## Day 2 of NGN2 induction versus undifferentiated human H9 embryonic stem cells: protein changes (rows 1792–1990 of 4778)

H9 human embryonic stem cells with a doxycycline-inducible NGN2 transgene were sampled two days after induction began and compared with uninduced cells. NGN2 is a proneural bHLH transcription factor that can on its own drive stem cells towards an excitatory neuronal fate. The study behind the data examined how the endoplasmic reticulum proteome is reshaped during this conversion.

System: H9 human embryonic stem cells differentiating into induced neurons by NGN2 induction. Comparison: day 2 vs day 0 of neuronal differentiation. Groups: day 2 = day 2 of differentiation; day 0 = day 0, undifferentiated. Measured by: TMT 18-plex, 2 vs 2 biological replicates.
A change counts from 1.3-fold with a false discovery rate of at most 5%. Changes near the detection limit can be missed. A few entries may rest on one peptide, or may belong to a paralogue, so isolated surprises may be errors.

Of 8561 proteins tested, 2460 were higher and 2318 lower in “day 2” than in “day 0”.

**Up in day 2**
Gene name	Protein	Fold
ACAA1	3-ketoacyl-CoA thiolase, peroxisomal	2x
RHOBTB3	Rho-related BTB domain-containing protein 3	2x
RALGPS2	Ras-specific guanine nucleotide-releasing factor RalGPS2	2x
BCDIN3D	RNA 5'-monophosphate methyltransferase	2x
AMPH	Amphiphysin	2x
NEK7	Serine/threonine-protein kinase Nek7	2x
PDPK1	3-phosphoinositide-dependent protein kinase 1	2x
STXBP5L	Syntaxin-binding protein 5-like	2x
UGT3A2	UDP-glucuronosyltransferase 3A2	2x
RBL2	Retinoblastoma-like protein 2	2x
TRIM3	Tripartite motif-containing protein 3	2x
FAM120C	Constitutive coactivator of PPAR-gamma-like protein 2	2x
MOCOS	Molybdenum cofactor sulfurase	2x
FAM114A2	Protein FAM114A2	2x
GNB1	Guanine nucleotide-binding protein G(I)/G(S)/G(T) subunit beta-1	2x
KATNAL1	Katanin p60 ATPase-containing subunit A-like 1	2x
SCRN1	Secernin-1	2x
SIPA1L1	Signal-induced proliferation-associated 1-like protein 1	2x
LAD1	Ladinin-1	2x
FBXO22	F-box only protein 22	2x
HSPA1L	Heat shock 70 kDa protein 1-like	2x
NEDD4L	E3 ubiquitin-protein ligase NEDD4-like	2x
BCL7A	B-cell CLL/lymphoma 7 protein family member A	2x
MTPN	Myotrophin	2x
SERINC1	Serine incorporator 1	2x
GGA3	ADP-ribosylation factor-binding protein GGA3	2x
METTL6	tRNA N(3)-cytidine methyltransferase METTL6	2x
ABR	Active breakpoint cluster region-related protein	2x
LOXL3	Lysyl oxidase homolog 3	2x
LRRFIP2	Leucine-rich repeat flightless-interacting protein 2	2x
SIRT2	NAD-dependent protein deacetylase sirtuin-2	2x
KCTD21	BTB/POZ domain-containing protein KCTD21	2x
STMN1	Stathmin	2x
NUTF2	Nuclear transport factor 2	2x
PRDX1	Peroxiredoxin-1	2x
GGH	Gamma-glutamyl hydrolase	2x
AIP	AH receptor-interacting protein	2x
NDFIP1	NEDD4 family-interacting protein 1	2x
EVL	Ena/VASP-like protein	2x
CEP78	Centrosomal protein of 78 kDa	2x
INPP5F	Phosphatidylinositide phosphatase SAC2	2x
COL22A1	Collagen alpha-1(XXII) chain	2x
MOB1B	MOB kinase activator 1B	2x
MYO5A	Unconventional myosin-Va	2x
LRIG3	Leucine-rich repeats and immunoglobulin-like domains protein 3	2x
PPP1CB	Serine/threonine-protein phosphatase PP1-beta catalytic subunit	2x
ORMDL2	ORM1-like protein 2	2x
ATP1A3	Sodium/potassium-transporting ATPase subunit alpha-3	2x
DIP2C	Disco-interacting protein 2 homolog C	2x
NRBP2	Nuclear receptor-binding protein 2	2x
CAMKK1	Calcium/calmodulin-dependent protein kinase kinase 1	2x
LNPK	Endoplasmic reticulum junction formation protein lunapark	2x
FRY	Protein furry homolog	2x
SLFN5	Schlafen family member 5	2x
CCDC22	Coiled-coil domain-containing protein 22	2x
ADCY6	Adenylate cyclase type 6	2x
ARHGAP10	Rho GTPase-activating protein 10	2x
DPYSL5	Dihydropyrimidinase-related protein 5	2x
CYB5R1	NADH-cytochrome b5 reductase 1	2x
STX12	Syntaxin-12	2x
SMUG1	Single-strand selective monofunctional uracil DNA glycosylase	2x
TJP1	Tight junction protein 1	2x
CUL9	Cullin-9	2x
GNG7	Guanine nucleotide-binding protein G(I)/G(S)/G(O) subunit gamma-7	2x
PPM1K	Protein phosphatase Mn(2+)-dependent 1K	2x
NAXD	ATP-dependent (S)-NAD(P)H-hydrate dehydratase	2x
DAB2	Disabled homolog 2	2x
CHMP2A	Charged multivesicular body protein 2a	2x
NT5DC2	5'-nucleotidase domain-containing protein 2	2x
CSMD1	CUB and sushi domain-containing protein 1	2x
MPC2	Mitochondrial pyruvate carrier 2	2x
AKT3	RAC-gamma serine/threonine-protein kinase	2x
WDR41	WD repeat-containing protein 41	2x
CYP51A1	Lanosterol 14-alpha demethylase	2x
EFS	Embryonal Fyn-associated substrate	2x
CGGBP1	CGG triplet repeat-binding protein 1	2x
TRIM62	E3 ubiquitin-protein ligase TRIM62	2x
WIPF1	WAS/WASL-interacting protein family member 1	2x
IFIT5	Interferon-induced protein with tetratricopeptide repeats 5	2x
RAB29	Ras-related protein Rab-7L1	2x
NYNRIN	Protein NYNRIN	2x
PHYHD1	Phytanoyl-CoA dioxygenase domain-containing protein 1	2x
LZTS2	Leucine zipper putative tumor suppressor 2	2x
ELF1	ETS-related transcription factor Elf-1	2x
LSM7	U6 snRNA-associated Sm-like protein LSm7	2x
ARHGAP42	Rho GTPase-activating protein 42	2x
MIS12	Protein MIS12 homolog	2x
XRN1	5'-3' exoribonuclease 1	2x
SLC35A5	UDP-sugar transporter protein SLC35A5	2x
FAM120B	Constitutive coactivator of peroxisome proliferator-activated receptor gamma	2x
CNNM2	Metal transporter CNNM2	2x
MCFD2	Multiple coagulation factor deficiency protein 2	2x
ILKAP	Integrin-linked kinase-associated serine/threonine phosphatase 2C	2x
GYS1	Glycogen [starch] synthase, muscle	2x
CRTAC1	Cartilage acidic protein 1	2x
NMNAT1	Nicotinamide/nicotinic acid mononucleotide adenylyltransferase 1	2x
MAP4K5	Mitogen-activated protein kinase kinase kinase kinase 5	1.9x
NEK9	Serine/threonine-protein kinase Nek9	1.9x
TGFBR1	TGF-beta receptor type-1	1.9x

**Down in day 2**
Gene	Description	Fold
UTP3	Something about silencing protein 10	1.8x
ANKRD11	Ankyrin repeat domain-containing protein 11	1.8x
UPF2	Regulator of nonsense transcripts 2	1.8x
PIK3CD	Phosphatidylinositol 4,5-bisphosphate 3-kinase catalytic subunit delta isoform	1.8x
CNDP2	Cytosolic non-specific dipeptidase	1.8x
PPM1B	Protein phosphatase 1B	1.8x
DYNC2I1	Cytoplasmic dynein 2 intermediate chain 1	1.8x
COL26A1	Collagen alpha-1(XXVI) chain	1.8x
PLEKHO1	Pleckstrin homology domain-containing family O member 1	1.8x
PPHLN1	Periphilin-1	1.8x
ABCF2	ATP-binding cassette sub-family F member 2	1.8x
S100A4	Protein S100-A4	1.8x
ALKBH7	Alpha-ketoglutarate-dependent dioxygenase alkB homolog 7, mitochondrial	1.8x
NXT1	NTF2-related export protein 1	1.8x
CSDE1	Cold shock domain-containing protein E1	1.8x
UCK1	Uridine-cytidine kinase 1	1.8x
SYNGR1	Synaptogyrin-1	1.8x
TMA16	Translation machinery-associated protein 16	1.8x
FAU	Ubiquitin-like FUBI-ribosomal protein eS30 fusion protein	1.8x
SCAF1	Splicing factor, arginine/serine-rich 19	1.8x
SART1	U4/U6.U5 tri-snRNP-associated protein 1	1.8x
ATAD3B	ATPase family AAA domain-containing protein 3B	1.8x
LIMK1	LIM domain kinase 1	1.8x
DPCD	Protein DPCD	1.8x
PATZ1	POZ-, AT hook-, and zinc finger-containing protein 1	1.8x
GPS2	G protein pathway suppressor 2	1.8x
H2AZ1	Histone H2A.Z	1.8x
BCCIP	BRCA2 and CDKN1A-interacting protein	1.8x
CBX3	Chromobox protein homolog 3	1.8x
PRPH	Peripherin	1.8x
CEP89	Centrosomal protein of 89 kDa	1.8x
PRPF3	U4/U6 small nuclear ribonucleoprotein Prp3	1.8x
BUB1	Mitotic checkpoint serine/threonine-protein kinase BUB1	1.8x
SCNM1	Sodium channel modifier 1	1.8x
LMCD1	LIM and cysteine-rich domains protein 1	1.8x
TKT	Transketolase	1.8x
DACT1	Dapper homolog 1	1.8x
SNCG	Gamma-synuclein	1.8x
EURL	Protein EURL homolog	1.8x
COL7A1	Collagen alpha-1(VII) chain	1.8x
GPX8	Probable glutathione peroxidase 8	1.8x
EHD4	EH domain-containing protein 4	1.8x
IPO4	Importin-4	1.8x
URB1	Nucleolar pre-ribosomal-associated protein 1	1.8x
RPL35	Large ribosomal subunit protein uL29	1.8x
EXOSC5	Exosome complex component RRP46	1.8x
DOCK4	Dedicator of cytokinesis protein 4	1.8x
JADE3	Protein Jade-3	1.8x
HSPA9	Stress-70 protein, mitochondrial	1.8x
OTUD6B	Deubiquitinase OTUD6B	1.8x
F11R	Junctional adhesion molecule A	1.8x
TRMT44	Probable tRNA (uracil-O(2)-)-methyltransferase	1.8x
CTDSPL	CTD small phosphatase-like protein	1.8x
CKS1B	Cyclin-dependent kinases regulatory subunit 1	1.8x
CENPV	Centromere protein V	1.8x
SERBP1	SERPINE1 mRNA-binding protein 1	1.8x
PARVB	Beta-parvin	1.8x
NUP205	Nuclear pore complex protein Nup205	1.8x
MLLT10	Protein AF-10	1.8x
FEM1C	Protein fem-1 homolog C	1.8x
TSEN54	tRNA-splicing endonuclease subunit Sen54	1.8x
MORF4L2	Mortality factor 4-like protein 2	1.8x
FADD	FAS-associated death domain protein	1.8x
BBS4	BBSome complex member BBS4	1.8x
MCRS1	Microspherule protein 1	1.8x
RBMXL1	RNA binding motif protein, X-linked-like-1	1.8x
ASPM	Abnormal spindle-like microcephaly-associated protein	1.8x
ZCCHC7	Zinc finger CCHC domain-containing protein 7	1.8x
SLC19A2	Thiamine transporter 1	1.8x
EXO1	Exonuclease 1	1.8x
NOC3L	Nucleolar complex protein 3 homolog	1.8x
SLC5A6	Sodium-dependent multivitamin transporter	1.8x
RAB5A	Ras-related protein Rab-5A	1.8x
XRN2	5'-3' exoribonuclease 2	1.8x
H4C1	Histone H4	1.8x
ZMAT2	Zinc finger matrin-type protein 2	1.8x
PSRC1	Proline/serine-rich coiled-coil protein 1	1.8x
TFAP4	Transcription factor AP-4	1.8x
CAD	Multifunctional protein CAD	1.8x
NUFIP2	FMR1-interacting protein NUFIP2	1.8x
ZC3H15	Zinc finger CCCH domain-containing protein 15	1.8x
NOC4L	Nucleolar complex protein 4 homolog	1.8x
SLC4A7	Sodium bicarbonate cotransporter 3	1.8x
CCDC137	Coiled-coil domain-containing protein 137	1.8x
DAXX	Death domain-associated protein 6	1.8x
DNAAF2	Protein kintoun	1.7x
EHMT2	Histone-lysine N-methyltransferase EHMT2	1.7x
GRWD1	Glutamate-rich WD repeat-containing protein 1	1.7x
CARD10	Caspase recruitment domain-containing protein 10	1.7x
HERC2	E3 ubiquitin-protein ligase HERC2	1.7x
DTL	Denticleless protein homolog	1.7x
PDF	Peptide deformylase, mitochondrial	1.7x
SON	Protein SON	1.7x
HOOK2	Protein Hook homolog 2	1.7x
BFAR	Bifunctional apoptosis regulator	1.7x
PHF20	PHD finger protein 20	1.7x
XYLT2	Xylosyltransferase 2	1.7x
VRK2	Serine/threonine-protein kinase VRK2	1.7x
DNAJA2	DnaJ homolog subfamily A member 2	1.7x
RAB25	Ras-related protein Rab-25	1.7x